Title: Consortin, connexin sorting protein (Cnst) in Rattus norvegicus

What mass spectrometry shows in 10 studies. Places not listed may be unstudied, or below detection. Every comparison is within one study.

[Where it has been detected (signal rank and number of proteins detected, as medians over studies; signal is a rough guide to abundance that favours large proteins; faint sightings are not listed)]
• blood: no. 790 of 1400 (1 study)
• neurointermediate lobe of pituitary: no. 2900 of 7400 (2 studies)
• right atrium: no. 3600 of 5700 (1 study)
• heart: no. 3900 of 6500 (2 studies, 3500 to 4400)
• hippocampus: no. 4700 of 8500 (2 studies, 4300 to 5100)
• left atrium: no. 3900 of 5600 (1 study)
• frontal cortex: no. 4300 of 6700 (1 study)
• INS-1E cells: no. 6900 of 10000 (1 study)

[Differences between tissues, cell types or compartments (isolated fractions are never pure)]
• membrane fraction vs total lysate [Rattus norvegicus INS-1E cells]: 2.1× higher (n=3)